## NCU07539 Isopenicillin N synthase-like Fe(2+) 2OG dioxygenase domain-containing protein in Neurospora crassa

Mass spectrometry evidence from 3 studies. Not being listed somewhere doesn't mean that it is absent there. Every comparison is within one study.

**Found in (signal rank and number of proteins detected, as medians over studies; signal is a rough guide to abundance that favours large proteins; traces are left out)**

  cultured cells [rank 1200 of 3200 (2 studies, 1100 to 1300)]
  mycelium [rank 1400 of 3600 (1 study)]
  conidia [rank 2400 of 3600 (1 study)]